UDP-glucose:glycoprotein glucosyltransferase (OsJ_07839) in Oryza sativa

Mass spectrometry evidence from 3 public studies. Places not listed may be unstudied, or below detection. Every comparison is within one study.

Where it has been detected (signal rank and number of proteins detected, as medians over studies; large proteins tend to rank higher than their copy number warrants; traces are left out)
• cultured cells; no. 360 of 1900 (1 study)
• leaf; no. 1400 of 7700 (2 studies, 1100 to 1700)
• seed; no. 1500 of 6000 (1 study)